# NCU02395 – Uroporphyrinogen-III synthase, Neurospora crassa

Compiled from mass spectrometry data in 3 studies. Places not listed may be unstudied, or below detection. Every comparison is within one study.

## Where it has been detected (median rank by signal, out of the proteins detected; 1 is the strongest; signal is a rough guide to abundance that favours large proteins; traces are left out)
• conidia [#1300 of 3600 (1 study)]
• cultured cells [#1300 of 3200 (2 studies, 1000 to 1600)]
• mycelium [#1900 of 3600 (1 study)]